FNDC3A Fibronectin type-III domain-containing protein 3A in Bos taurus

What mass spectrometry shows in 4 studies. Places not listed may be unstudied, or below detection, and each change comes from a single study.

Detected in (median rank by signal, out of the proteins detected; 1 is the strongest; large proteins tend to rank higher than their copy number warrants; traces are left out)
anterior pituitary  #2100 of 3800 (1 study)
arcuate nucleus  #2400 of 4300 (1 study)
myoblasts  #2800 of 4800 (1 study)
kidney  #3400 of 5200 (1 study)